## POLR1B (DNA-directed RNA polymerase subunit beta), Gallus gallus [A0A1D5PW04]

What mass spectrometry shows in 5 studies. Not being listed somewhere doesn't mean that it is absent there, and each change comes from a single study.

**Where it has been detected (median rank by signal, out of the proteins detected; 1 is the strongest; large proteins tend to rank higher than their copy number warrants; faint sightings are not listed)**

* bursa of Fabricius (Gallus gallus with Reticuloendotheliosis virus): #1500 of 5600 (1 study)
* DT40 cells: #1900 of 5100 (2 studies, 1700 to 2200)
* chondrogenic micromass culture: #2500 of 5900 (1 study)
* midbrain: #3400 of 5800 (1 study)

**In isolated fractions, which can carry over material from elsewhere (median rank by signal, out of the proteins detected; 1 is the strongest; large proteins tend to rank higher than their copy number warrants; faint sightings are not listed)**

* DT40 cells, chromatin: #810 of 4200 (1 study)

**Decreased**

* day 15 vs day 1 of chondrogenic culture [chondrogenic micromass cultures from chicken embryonic limb bud chondroprogenitor cells]: 2.2x (n=3)
* day 6 vs day 1 of chondrogenic culture [chondrogenic micromass cultures from chicken embryonic limb bud chondroprogenitor cells]: 1.9x (n=3)